## Human stem cell-derived myotubes: follistatin treatment versus untreated

Skeletal muscle cells derived from GENEA016 human embryonic stem cells were kept at the myotube stage for 96 hours with or without follistatin at 300 ng/mL. Follistatin binds and neutralises myostatin and activin, TGF-beta family ligands that signal through SMAD2/3 to hold back muscle growth and differentiation. Blocking them is a well-known way to promote muscle growth.

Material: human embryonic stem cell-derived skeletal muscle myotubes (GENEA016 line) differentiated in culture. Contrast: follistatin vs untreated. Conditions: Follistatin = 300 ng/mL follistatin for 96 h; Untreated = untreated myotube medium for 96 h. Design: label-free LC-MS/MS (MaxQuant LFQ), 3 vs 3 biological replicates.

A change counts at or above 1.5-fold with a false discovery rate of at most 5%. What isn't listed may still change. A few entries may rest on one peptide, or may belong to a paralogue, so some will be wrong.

Of 3869 proteins compared, 197 were higher and 140 lower in “Follistatin” than in “Untreated”.

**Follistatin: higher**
gene name	fold change	same direction in
ACTN3	8×	3/3
C3	6.5×	3/3
NRAP	5.9×	3/3
MYL3	5.5×	3/3
MYBPC2	5.4×	3/3
ACTA1	5.2×	3/3
CKMT2	5×	3/3
MYH7/MYH16	5×	3/3
MYH8	4.9×	3/3
MYOM2	4.8×	3/3
CAPN3	4.7×	3/3
PVALB	4.1×	3/3
MYOT	3.9×	3/3
MYOM3	3.9×	3/3
FHL1	3.8×	3/3
NQO1	3.8×	3/3
MYOM1	3.7×	3/3
CRYAB	3.6×	3/3
TPM1	3.6×	3/3
CKM	3.5×	3/3
LDB3	3.5×	3/3
LMOD2	3.3×	3/3
CASQ2	3.3×	3/3
ALPK3	3.3×	3/3
MYL1	3.3×	3/3
TRIM54/TRIM63	3.2×	3/3
MYL11	3.1×	3/3
HSPB2	3.1×	3/3
IL17B	3×	3/3
MYL6B	2.9×	3/3
TMEM38A	2.9×	3/3
TNFRSF21	2.9×	3/3
NEB	2.9×	3/3
EEF1A2	2.8×	3/3
ANKRD1	2.8×	3/3
CRIP1	2.7×	3/3
PYGM	2.7×	3/3
MYL4	2.7×	3/3
CACNB1/CACNB3/CACNB4	2.7×	3/3
COL19A1	2.7×	3/3
ENO3	2.7×	3/3
ATP8A1	2.7×	3/3
SDHC	2.6×	3/3
NDRG2	2.6×	3/3
HRC	2.6×	3/3
CRIP2	2.6×	3/3
APOBEC2	2.5×	3/3
ARVCF	2.5×	3/3
EIF2AK4	2.5×	3/3
SLC25A4	2.5×	3/3
MYH3/MYH7B	2.5×	3/3
SRL	2.5×	3/3
TTN	2.4×	3/3
DPYSL5	2.4×	3/3
PLTP	2.4×	3/3
TNNT3	2.4×	3/3
ACADM	2.4×	3/3
TXLNB/TXLNA	2.3×	3/3
BAG2	2.3×	3/3
OBSCN	2.3×	3/3
PGM5	2.3×	3/3
ACTN2	2.3×	3/3
TRIM72	2.3×	3/3
TRIM55	2.3×	3/3
RYR1/RYR2/RYR3	2.3×	3/3
C4A/C4B	2.2×	3/3
SYNPO2	2.2×	3/3
XIRP1	2.2×	3/3
CSRP3	2.2×	3/3
OBSL1	2.2×	3/3
CAND2	2.2×	3/3
FADS3	2.2×	3/3
PPM1E	2.2×	3/3
KLHL40	2.2×	3/3
TMT1A	2.1×	3/3
MPC2	2.1×	3/3
SARDH	2.1×	3/3
CD36	2.1×	3/3
CARNS1	2.1×	3/3
CACNA1S/CACNA1D/CACNA1F/…	2.1×	3/3
SORBS1	2.1×	3/3
ANK3	2.1×	3/3
LMO7	2.1×	3/3
SH3KBP1	2.1×	3/3
PLCL1/PLCL2	2.1×	3/3
MYBPH	2×	3/3
PYCR1	2×	3/3
BCS1L	2×	3/3
MYOZ2	2×	3/3
TNFAIP2	2×	3/3
TUBA8	2×	3/3
F13A1	2×	3/3
HSPB8	2×	2/2
TEP1	2×	3/3
ISYNA1	2×	3/3
PCBD2	2×	3/3
SPEG	2×	3/3
GSTT2B/GSTT2	2×	3/3
MYPN	2×	3/3
SMPX	2×	3/3
SMYD1	1.9×	3/3
DYSF	1.9×	3/3
RTN2	1.9×	3/3
MAPRE3	1.9×	3/3
RANBP6	1.9×	3/3
DES/NEFM/NEFH	1.9×	3/3
SEC11B	1.9×	2/2
RRAD	1.9×	3/3
COQ8A	1.9×	3/3
RETSAT	1.9×	3/3
HAGH	1.9×	3/3
KLHL41	1.9×	3/3
WWTR1	1.9×	3/3
AK1	1.9×	3/3
PRUNE2	1.9×	3/3
APOE	1.9×	3/3
UNC45B	1.9×	3/3
CACNA2D1	1.8×	3/3
SETD7	1.8×	3/3
BCAM	1.8×	3/3
DAG1	1.8×	3/3
SYNPO2L	1.8×	3/3
GYG2	1.8×	3/3
MMP1	1.8×	3/3
TM7SF2	1.8×	3/3
SYNJ2BP	1.8×	3/3
EIF3K	1.8×	3/3
ABHD11	1.8×	3/3
TNFAIP8	1.8×	3/3
AGL	1.8×	3/3
AFAP1L1	1.8×	3/3
ANTXR2	1.8×	3/3
KLHL31	1.8×	3/3
BIN1	1.8×	3/3
EIF4A2	1.7×	3/3
LAD1	1.7×	2/2
RSC1A1	1.7×	3/3
RFTN1	1.7×	3/3
CDK1	1.7×	3/3
FABP3	1.7×	3/3
NNMT	1.7×	3/3
PREPL	1.7×	3/3
BCKDK	1.7×	3/3
MCAM	1.7×	3/3
ASAP3	1.7×	3/3
GPD1L	1.7×	3/3
SPON2	1.7×	3/3
ANXA3	1.7×	3/3
SLC4A7	1.7×	3/3
NDUFA2	1.7×	3/3
PBXIP1	1.7×	3/3
GAMT	1.7×	3/3
FAM171A2/FAM171A1	1.7×	3/3
CYB5R1	1.7×	3/3
TST	1.7×	3/3
TMOD1/TMOD4	1.6×	3/3
TSPO	1.6×	3/3
DCAF6	1.6×	3/3
NCDN	1.6×	3/3
CKB	1.6×	3/3
RTN4	1.6×	3/3
PRKAA2	1.6×	3/3
ANXA11	1.6×	3/3
ZBTB20	1.6×	3/3
ABLIM3	1.6×	3/3
ITGA7	1.6×	3/3
CYC1	1.6×	3/3
CAMK2G	1.6×	3/3
UQCRC2	1.6×	3/3
HM13	1.6×	3/3
ARMC8	1.6×	3/3
AK3	1.6×	3/3
SDHD	1.6×	3/3
ASNS	1.6×	3/3
GLRX5	1.6×	3/3
PPP6R1	1.6×	3/3
SIRT2	1.6×	3/3
FLNC	1.6×	3/3
NDUFB4	1.6×	3/3
ALDH1B1	1.5×	3/3
IDH2	1.5×	3/3
COL6A3	1.5×	3/3
SORBS2	1.5×	3/3
AGPS	1.5×	3/3
LRP4	1.5×	2/2
PRDX6	1.5×	3/3
LMOD3	1.5×	3/3
FREM2	1.5×	3/3
GPX7	1.5×	3/3
CLCN5/CLCN4	1.5×	3/3
ATP1B1	1.5×	3/3
KLHL21	1.5×	3/3
TNNT1	1.5×	3/3
CDC37L1	1.5×	3/3
FAHD2A/FAHD2B	1.5×	3/3
ERBB2/ERBB4	1.5×	3/3
MYO18B	1.5×	3/3

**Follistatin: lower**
gene name	fold change	same direction in
MATN2	3.5×	2/2
CHD1L	3.2×	2/2
POLD1	3.2×	3/3
TGFBI	3.1×	3/3
PROCR	3×	3/3
SULF2	2.9×	3/3
DDB2	2.8×	3/3
MLPH	2.6×	3/3
COL5A2	2.6×	3/3
TNC	2.5×	3/3
FHIP2B	2.5×	3/3
COL1A1	2.3×	3/3
NMES1	2.3×	2/2
LRRC17	2.2×	3/3
GDF15	2.2×	3/3
RIN1	2.2×	3/3
YAP1	2.2×	2/2
SERPINB2	2.2×	3/3
TXNIP	2.2×	3/3
HTRA1	2.2×	3/3
SRSF9	2.1×	3/3
ETV6	2.1×	3/3
TFPI2	2.1×	3/3
UPP1	2×	3/3
SRR	2×	3/3
CD2AP	2×	3/3
MED12	2×	3/3
PNN	2×	3/3
RASA3	2×	3/3
MTA2	2×	2/2
ZFP36L1	2×	3/3
MCM7	2×	3/3
CERCAM	2×	3/3
PNP	1.9×	3/3
SMC2	1.9×	3/3
SRRM1	1.9×	3/3
OAT	1.9×	3/3
OAS3	1.9×	3/3
ACP5	1.9×	3/3
MOV10	1.9×	3/3
NCAPD2/FKBP4	1.9×	3/3
NDRG1	1.9×	3/3
EXOSC1	1.9×	3/3
ITGB3	1.9×	3/3
KRT8/KRT84	1.9×	3/3
H1-1	1.9×	3/3
ARFGAP3	1.9×	3/3
ITGA2	1.9×	3/3
TRIM47	1.9×	2/2
UBR5	1.9×	3/3
CYGB	1.8×	3/3
TAGLN2/TAGLN3	1.8×	3/3
MCM5	1.8×	3/3
HMGA2	1.8×	3/3
RBM3	1.8×	3/3
PEX1	1.8×	3/3
SMCHD1	1.8×	3/3
PRP4K	1.8×	3/3
TRIP6	1.8×	3/3
KYAT3	1.8×	3/3
RFC5	1.8×	3/3
LOXL2	1.8×	3/3
RNASET2	1.8×	3/3
H1-5	1.8×	3/3
SEC22B	1.8×	3/3
MCM2	1.8×	3/3
MCM4	1.8×	3/3
SLC2A1	1.8×	3/3
AQR	1.7×	3/3
GPATCH8	1.7×	3/3
B9D1	1.7×	3/3
HDGFL2	1.7×	3/3
TPM4/CCDC57	1.7×	3/3
DNASE2	1.7×	3/3
H3C1/H3-4/H3-5	1.7×	3/3
NOTCH3	1.7×	3/3
WBP11	1.7×	3/3
RRP7A	1.7×	3/3
SNRPB/SNRPN	1.7×	3/3
ITPR3	1.7×	3/3
DDR2	1.7×	3/3
BMS1	1.7×	3/3
UBLCP1	1.7×	3/3
METTL9	1.7×	3/3
HMGA1	1.7×	3/3
DDX23	1.7×	3/3
NACC1	1.7×	2/2
CA12	1.7×	2/2
FAP	1.7×	3/3
CDC27	1.7×	2/2
UBXN7	1.6×	3/3
INTS6/INTS6L	1.6×	3/3
CNTNAP1	1.6×	3/3
SNRPF	1.6×	3/3
PPP1R8	1.6×	3/3
RUFY2	1.6×	2/2
ABCA1/ABCA7	1.6×	3/3
LAMTOR3	1.6×	3/3
ACAP2/ACAP1	1.6×	3/3
ADAR	1.6×	3/3
FTH1	1.6×	3/3
AP5Z1	1.6×	3/3
NUP107	1.6×	3/3
MCM3	1.6×	3/3
YTHDC2	1.6×	3/3
SCARB1	1.6×	3/3
MAP3K4	1.6×	3/3
SRPX2	1.6×	3/3
FBXL8	1.6×	3/3
LOX	1.6×	3/3
EBNA1BP2	1.6×	3/3
RBPMS	1.6×	3/3
EXOSC10	1.6×	3/3
HDAC1	1.6×	3/3
BANF1	1.6×	3/3
H1-4/H1-6	1.6×	3/3
MMP14/MMP24	1.6×	3/3
DYNC2H1	1.6×	3/3
FMR1	1.6×	3/3
PRPS2	1.6×	3/3
NIP7	1.6×	3/3
MTMR9	1.5×	3/3
NRP1	1.5×	3/3
ARID1A	1.5×	3/3
SON	1.5×	3/3
MACROH2A1	1.5×	3/3
GDAP2	1.5×	3/3
SNRPE	1.5×	3/3
MALT1	1.5×	3/3
VAT1L	1.5×	3/3
PLOD2	1.5×	3/3
SRSF7	1.5×	3/3
TPBG	1.5×	3/3
KRT18	1.5×	3/3
SRSF6/SRSF4	1.5×	3/3
WDR48	1.5×	3/3
STX3	1.5×	3/3
NIBAN2	1.5×	3/3
PDGFRB	1.5×	3/3
POGZ	1.5×	3/3

Many of the proteins that rise belong to the sarcomere or to muscle energy and calcium handling. Examples are alpha-actinin-3, nebulin-related anchoring protein, fast myosin-binding protein C, skeletal alpha-actin, myomesins, muscle creatine kinases and parvalbumin. Proteins that fall include matrix components such as type I and V collagens, tenascin and TGFBI, together with YAP1 and DNA replication factors. This may partly reflect a smaller share of non-muscle, fibroblast-like cells in the culture.